# SWAP70 – Switch-associated protein 70, Bos taurus [P0C1G6]

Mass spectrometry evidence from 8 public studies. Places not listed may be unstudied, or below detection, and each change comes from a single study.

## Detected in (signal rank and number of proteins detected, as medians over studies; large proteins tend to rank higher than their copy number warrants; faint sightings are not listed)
* myoblasts [no. 850 of 4800 (1 study)]
* submandibular gland [no. 950 of 3100 (1 study)]
* arcuate nucleus [no. 1300 of 4300 (1 study)]
* kidney [no. 1800 of 5200 (1 study)]
* milk somatic cells [no. 1000 of 1500 (1 study)]
* testis [no. 2000 of 4400 (1 study)]
* blastocyst [no. 1400 of 2300 (1 study)]
* rumen epithelium [no. 1800 of 3000 (1 study)]